ygfF – Uncharacterized oxidoreductase YgfF in Escherichia coli

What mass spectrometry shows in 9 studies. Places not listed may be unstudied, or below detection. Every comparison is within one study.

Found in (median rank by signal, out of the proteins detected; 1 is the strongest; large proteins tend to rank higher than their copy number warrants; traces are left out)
- cultured cells	no. 1400 of 2400 (5 studies, 700 to 1900)
- biofilm	no. 1300 of 2100 (2 studies, 1200 to 1400)

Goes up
- engineered formatotrophic Escherichia coli K4 strains carrying the mevalonate pathway plasmid | evolved K4Me1 vs K4e parental strain, during mevalonate production | 1.9-fold (n=4)
- engineered formatotrophic Escherichia coli K4 strains carrying the mevalonate pathway plasmid | evolved K4Me2 vs K4e parental strain, during mevalonate production | 2.3-fold (n=4)
- engineered formatotrophic Escherichia coli K4 strains | evolved K4Me1 vs K4e parental strain | 2.4-fold (n=3)
- engineered formatotrophic Escherichia coli K4 strains | evolved K4Me2 vs K4e parental strain | 2.3-fold (n=3)
- Escherichia coli cells grown in M9 minimal medium | glucose plus casamino acids vs glucose only, strain LY177 | quantified only in LY177 CAA (n=3)
- soluble fraction of E. coli delta metC cells grown in minimal medium to stationary phase | Resc4 expression vs natural metC expression | 2-fold (n=3)

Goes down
- Escherichia coli BW25113 cells grown in Mueller Hinton broth, exponential phase | tolC ybjP double deletion vs wild type, exponential phase | 1.8-fold (n=3)